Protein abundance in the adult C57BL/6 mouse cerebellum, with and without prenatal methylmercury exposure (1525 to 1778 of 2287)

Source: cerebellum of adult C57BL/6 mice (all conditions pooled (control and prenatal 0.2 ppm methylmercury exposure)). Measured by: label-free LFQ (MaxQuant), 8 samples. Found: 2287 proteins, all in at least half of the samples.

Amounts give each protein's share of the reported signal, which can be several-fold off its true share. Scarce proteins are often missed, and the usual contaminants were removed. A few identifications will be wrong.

rank,gene,protein,abundance (ppm)
1525,Tjp2,Tight junction protein 2,62
1526,Rp2,Protein XRP2,62
1527,Prpf4,U4/U6 small nuclear ribonucleoprotein Prp4,61
1528,Mindy2,Ubiquitin carboxyl-terminal hydrolase MINDY-2,61
1529,Ahsg,Alpha-2-HS-glycoprotein,61
1530,Nrgn,Neurogranin,61
1531,Smarcb1,SWI/SNF-related matrix-associated actin-dependent regulator of chromatin subfamily B member 1,61
1532,Ccar1,Cell division cycle and apoptosis regulator protein 1,61
1533,Enpp6,Glycerophosphocholine cholinephosphodiesterase ENPP6,61
1534,Slc27a4,Long-chain fatty acid transport protein 4,61
1535,Cul5,Cullin-5,61
1536,Nans,N-acetylneuraminate-9-phosphate synthase,61
1537,Stx7,Syntaxin-7,61
1538,Eif3d,Eukaryotic translation initiation factor 3 subunit D,61
1539,S100a1,Protein S100-A1,61
1540,Mlf2,Myeloid leukemia factor 2,61
1541,Mtdh,Protein LYRIC,61
1542,Fermt2,Fermitin family homolog 2,61
1543,Qars1,Glutamine--tRNA ligase,61
1544,Tfrc,Transferrin receptor protein 1,61
1545,Oxsr1,Serine/threonine-protein kinase OSR1,61
1546,Serpinh1,Serpin H1,60
1547,Sart3,"Spliceosome associated factor 3, U4/U6 recycling protein",60
1548,Arpc1b,Actin-related protein 2/3 complex subunit 1B,60
1549,Prkcd,Protein kinase C delta type,60
1550,Ctsl,Procathepsin L,60
1551,Mlec,Malectin,60
1552,Ranbp3,Ran-binding protein 3,60
1553,Glg1,Golgi apparatus protein 1,60
1554,Lyn,Tyrosine-protein kinase Lyn,60
1555,Top2b,DNA topoisomerase 2-beta,60
1556,Itgav,Integrin alpha-V,60
1557,Eif3b,Eukaryotic translation initiation factor 3 subunit B,60
1558,Usp7,Ubiquitin carboxyl-terminal hydrolase 7,60
1559,Rabl6,Rab-like protein 6,59
1560,Gpt,Alanine aminotransferase 1,59
1561,Rgs6,Regulator of G-protein signaling 6,59
1562,Gfer,FAD-linked sulfhydryl oxidase ALR,59
1563,Phf5a,PHD finger-like domain-containing protein 5A,59
1564,Kcna2,Potassium voltage-gated channel subfamily A member 2,59
1565,Eif4a3,Eukaryotic initiation factor 4A-III,59
1566,Pitpnb,Phosphatidylinositol transfer protein beta isoform,58
1567,Mlc1,Membrane protein MLC1,58
1568,Snx4,Sorting nexin-4,58
1569,Ube2o,(E3-independent) E2 ubiquitin-conjugating enzyme UBE2O,58
1570,Rab5b,Ras-related protein Rab-5B,58
1571,Nit1,Deaminated glutathione amidase,58
1572,Mapk8ip3,C-Jun-amino-terminal kinase-interacting protein 3,58
1573,Eif3a,Eukaryotic translation initiation factor 3 subunit A,58
1574,Ipo5,Importin-5,58
1575,Eif3j1/Eif3j2,Eukaryotic translation initiation factor 3 subunit J-A,58
1576,Lzic,Protein LZIC,58
1577,Ggt7,Glutathione hydrolase 7,58
1578,Nedd8,Ubiquitin-like protein NEDD8,58
1579,Nectin1,Nectin-1,58
1580,Hsd17b10,3-hydroxyacyl-CoA dehydrogenase type-2,58
1581,Adam11,Disintegrin and metalloproteinase domain-containing protein 11,58
1582,Pkhd1,Fibrocystin,57
1583,Icmt,Protein-S-isoprenylcysteine O-methyltransferase,57
1584,Camk1,Calcium/calmodulin-dependent protein kinase type 1,57
1585,Hsd17b8,(3R)-3-hydroxyacyl-CoA dehydrogenase,57
1586,Numa1,Nuclear mitotic apparatus protein 1,57
1587,Srm,Spermidine synthase,57
1588,Cd99l2,CD99 antigen-like protein 2,57
1589,Rcc1,Regulator of chromosome condensation,57
1590,Rbfox3,RNA binding protein fox-1 homolog 3,57
1591,Bclaf1,Bcl-2-associated transcription factor 1,57
1592,Gng12,Guanine nucleotide-binding protein G(I)/G(S)/G(O) subunit gamma-12,57
1593,Slc6a5,Sodium- and chloride-dependent glycine transporter 2,57
1594,Nfs1,Cysteine desulfurase,57
1595,Tmem256,Transmembrane protein 256,57
1596,Myo1d,Unconventional myosin-Id,57
1597,Txndc5,Thioredoxin domain-containing protein 5,56
1598,Snrpd1,Small nuclear ribonucleoprotein Sm D1,56
1599,Rpn2,Dolichyl-diphosphooligosaccharide--protein glycosyltransferase subunit 2,56
1600,Nedd4,E3 ubiquitin-protein ligase NEDD4,56
1601,Ca7,Carbonic anhydrase 7,56
1602,Prkg1,cGMP-dependent protein kinase 1,56
1603,Atpaf1,ATP synthase mitochondrial F1 complex assembly factor 1,56
1604,Ruvbl2,RuvB-like 2,56
1605,Sltm,SAFB-like transcription modulator,56
1606,Appl1,DCC-interacting protein 13-alpha,55
1607,Hmgn5,High mobility group nucleosome-binding domain-containing protein 5,55
1608,Rgs7bp,Regulator of G-protein signaling 7-binding protein,55
1609,Lsm14a,Protein LSM14 homolog A,55
1610,Stxbp3,Syntaxin-binding protein 3,55
1611,Atp2b4,Plasma membrane calcium-transporting ATPase 4,55
1612,Spcs2,Signal peptidase complex subunit 2,55
1613,Ap1g1,AP-1 complex subunit gamma-1,55
1614,Ptpn23,Tyrosine-protein phosphatase non-receptor type 23,55
1615,Sh3bgrl2,SH3 domain-binding glutamic acid-rich-like protein 2,54
1616,Grm2,Metabotropic glutamate receptor 2,54
1617,Stk11,Serine/threonine-protein kinase STK11,54
1618,Eif4g3,Eukaryotic translation initiation factor 4 gamma 3,54
1619,Pcif1,mRNA (2'-O-methyladenosine-N(6)-)-methyltransferase,54
1620,Eea1,Early endosome antigen 1,54
1621,Zyx,Zyxin,54
1622,Igsf21,Immunoglobulin superfamily member 21,54
1623,Capns1,Calpain small subunit 1,54
1624,Tmx4,Thioredoxin-related transmembrane protein 4,54
1625,Q8C3W1,Uncharacterized protein C1orf198 homolog,54
1626,Plin3,Perilipin-3,54
1627,Relch,RAB11-binding protein RELCH,54
1628,Uggt1,UDP-glucose:glycoprotein glucosyltransferase 1,53
1629,Ndufaf2,NADH dehydrogenase [ubiquinone] 1 alpha subcomplex assembly factor 2,53
1630,Gstm5,Glutathione S-transferase Mu 5,53
1631,Gabbr1,Gamma-aminobutyric acid type B receptor subunit 1,53
1632,F3,Tissue factor,53
1633,Abhd14b,Putative protein-lysine deacylase ABHD14B,53
1634,Rab11fip5,Rab11 family-interacting protein 5,53
1635,Sf3b3,Splicing factor 3B subunit 3,53
1636,Spry3,Protein sprouty homolog 3,53
1637,Top1,DNA topoisomerase 1,52
1638,Prpf6,Pre-mRNA-processing factor 6,52
1639,Osbpl6,Oxysterol-binding protein-related protein 6,52
1640,Snph,Syntaphilin,52
1641,Copg2,Coatomer subunit gamma-2,52
1642,Plekhd1,Pleckstrin homology domain-containing family D member 1,52
1643,Eci2,Enoyl-CoA delta isomerase 2,52
1644,Atxn2l,Ataxin-2-like protein,51
1645,Rrbp1,Ribosome-binding protein 1,51
1646,Atp6ap1,V-type proton ATPase subunit S1,51
1647,Slk,STE20-like serine/threonine-protein kinase,51
1648,Pex5l,PEX5-related protein,51
1649,Crat,Carnitine O-acetyltransferase,51
1650,Sparc,SPARC,51
1651,Usp9x,Ubiquitin carboxyl-terminal hydrolase 9X,51
1652,Iscu,Iron-sulfur cluster assembly enzyme ISCU,51
1653,Ccdc88a,Girdin,51
1654,Ilf2,Interleukin enhancer-binding factor 2,51
1655,Uba3,NEDD8-activating enzyme E1 catalytic subunit,50
1656,Rimoc1,RAB7A-interacting MON1-CCZ1 complex subunit 1,50
1657,Dynlt3,Dynein light chain Tctex-type 3,50
1658,Lrrc57,Leucine-rich repeat-containing protein 57,50
1659,Osbpl1a,Oxysterol-binding protein-related protein 1,50
1660,Oplah,5-oxoprolinase,50
1661,Csde1,Cold shock domain-containing protein E1,50
1662,Luc7l2,Putative RNA-binding protein Luc7-like 2,49
1663,Pgm3,Phosphoacetylglucosamine mutase,49
1664,Vps13c,Intermembrane lipid transfer protein VPS13C,49
1665,C3,Complement C3,49
1666,Mta2,Metastasis-associated protein MTA2,49
1667,Nomo1,BOS complex subunit NOMO1,49
1668,Rnmt,mRNA cap guanine-N(7) methyltransferase,49
1669,Arfgap2,ADP-ribosylation factor GTPase-activating protein 2,48
1670,Dhx15,ATP-dependent RNA helicase DHX15,48
1671,Gtf2i,General transcription factor II-I,48
1672,Pcyox1,Prenylcysteine oxidase 1,48
1673,Mtx2,Metaxin-2,48
1674,Golga4,Golgin subfamily A member 4,48
1675,Agpat5,1-acyl-sn-glycerol-3-phosphate acyltransferase epsilon,48
1676,Dock9,Dedicator of cytokinesis protein 9,48
1677,Itgb1,Integrin beta-1,48
1678,Bcas3,BCAS3 microtubule associated cell migration factor,48
1679,Atxn10,Ataxin-10,48
1680,Ctbp2,C-terminal-binding protein 2,48
1681,Sec31a,Protein transport protein Sec31A,48
1682,Nceh1,Neutral cholesterol ester hydrolase 1,48
1683,Ipo7,Importin-7,47
1684,Acy1,Aminoacylase-1,47
1685,Dnajc9,DnaJ homolog subfamily C member 9,47
1686,Ago1,Protein argonaute-1,47
1687,Jup,Junction plakoglobin,47
1688,Isoc2a,Isochorismatase domain-containing protein 2A,47
1689,Rae1,mRNA export factor,47
1690,Tmed10,Transmembrane emp24 domain-containing protein 10,47
1691,Gtpbp1,GTP-binding protein 1,47
1692,Nploc4,Nuclear protein localization protein 4 homolog,47
1693,Hccs,Holocytochrome c-type synthase,47
1694,Coro7,Coronin-7,47
1695,Dctn5,Dynactin subunit 5,47
1696,Brsk2,Serine/threonine-protein kinase BRSK2,46
1697,Nlgn3,Neuroligin-3,46
1698,Hsdl1,Inactive hydroxysteroid dehydrogenase-like protein 1,46
1699,Lamtor1,Ragulator complex protein LAMTOR1,46
1700,Olfm1,Noelin,46
1701,Washc2,WASH complex subunit 2,46
1702,Cdc42bpb,Serine/threonine-protein kinase MRCK beta,46
1703,Mcam,Cell surface glycoprotein MUC18,46
1704,Dmd,Dystrophin,46
1705,Sez6l2,Seizure 6-like protein 2,46
1706,Garnl3,GTPase-activating Rap/Ran-GAP domain-like protein 3,46
1707,Htatsf1,17S U2 SnRNP complex component HTATSF1,45
1708,Dpp10,Inactive dipeptidyl peptidase 10,45
1709,Ist1,IST1 homolog,45
1710,Etf1,Eukaryotic peptide chain release factor subunit 1,45
1711,Rab23,Ras-related protein Rab-23,45
1712,Clvs1,Clavesin-1,45
1713,Mta1/Mta3,Metastasis-associated protein MTA1,45
1714,Wasf1,Actin-binding protein WASF1,45
1715,Als2,Alsin,45
1716,Ace,Angiotensin-converting enzyme,45
1717,Chd4,Chromodomain-helicase-DNA-binding protein 4,45
1718,Ctnna3,Catenin alpha-3,45
1719,Zdhhc5,Palmitoyltransferase ZDHHC5,45
1720,Cops8,COP9 signalosome complex subunit 8,45
1721,Ccdc136,Coiled-coil domain-containing protein 136,45
1722,Rabggta,Geranylgeranyl transferase type-2 subunit alpha,44
1723,Pmm2,Phosphomannomutase 2,44
1724,Dap3,Small ribosomal subunit protein mS29,44
1725,Ehd4,EH domain-containing protein 4,44
1726,Folr1,Folate receptor alpha,44
1727,Ube2z,Ubiquitin-conjugating enzyme E2 Z,44
1728,Ubtf,Nucleolar transcription factor 1,44
1729,Impact,Protein IMPACT,44
1730,Bax,Apoptosis regulator BAX,44
1731,Tjp1,Tight junction protein 1,44
1732,Ddx49,Probable ATP-dependent RNA helicase DDX49,44
1733,Srp9,Signal recognition particle 9 kDa protein,44
1734,FAM120A,Constitutive coactivator of PPAR-gamma-like protein 1,44
1735,Arhgap5,Rho GTPase-activating protein 5,44
1736,Chgb,Secretogranin-1,44
1737,Gss,Glutathione synthetase,44
1738,Gmppb,Mannose-1-phosphate guanylyltransferase catalytic subunit beta,44
1739,Slc1a4,Neutral amino acid transporter A,44
1740,Csad,Cysteine sulfinic acid decarboxylase,44
1741,Stx16,Syntaxin-16,43
1742,Gspt1,Eukaryotic peptide chain release factor GTP-binding subunit ERF3A,43
1743,Gripap1,GRIP1-associated protein 1,43
1744,Gak,Cyclin-G-associated kinase,43
1745,Gucy1b1,Guanylate cyclase soluble subunit beta-1,43
1746,Stxbp5,Syntaxin-binding protein 5,43
1747,Wnk2,Serine/threonine-protein kinase WNK2,43
1748,Tmem163,Transmembrane protein 163,43
1749,Pgm2,Phosphopentomutase,43
1750,Coa6,Cytochrome c oxidase assembly factor 6 homolog,43
1751,Ephb2,Ephrin type-B receptor 2,43
1752,Mug1,Murinoglobulin-1,43
1753,Smarce1,SWI/SNF-related matrix-associated actin-dependent regulator of chromatin subfamily E member 1,43
1754,Eif3l,Eukaryotic translation initiation factor 3 subunit L,43
1755,Ppp2r5b,Serine/threonine-protein phosphatase 2A 56 kDa regulatory subunit beta isoform,43
1756,RO60,RNA-binding protein Ro60,43
1757,Fam120c,Constitutive coactivator of PPAR-gamma-like protein 2,42
1758,Vac14,Protein VAC14 homolog,42
1759,Ajm1,Apical junction component 1 homolog,42
1760,Dclk2,Serine/threonine-protein kinase DCLK2,42
1761,Nup62,Nuclear pore glycoprotein p62,42
1762,Uba2,SUMO-activating enzyme subunit 2,42
1763,Sh3glb1,Endophilin-B1,42
1764,Prkaa1/Prkaa2,5'-AMP-activated protein kinase catalytic subunit alpha-1,42
1765,Plcl1,Inactive phospholipase C-like protein 1,42
1766,Nt5dc3,5'-nucleotidase domain-containing protein 3,42
1767,Ppp6r2,Serine/threonine-protein phosphatase 6 regulatory subunit 2,42
1768,Rnf214,RING finger protein 214,42
1769,Atxn2,Ataxin-2,42
1770,Htt,Huntingtin,42
1771,Syt7,Synaptotagmin-7,41
1772,Clmn,Calmin,41
1773,Mcts1,Malignant T-cell-amplified sequence 1,41
1774,Tsnax,Translin-associated protein X,41
1775,Pex14,Peroxisomal membrane protein PEX14,41
1776,Bcam,Basal cell adhesion molecule,41
1777,Src,Proto-oncogene tyrosine-protein kinase Src,41
1778,Hcn1,Potassium/sodium hyperpolarization-activated cyclic nucleotide-gated channel 1,41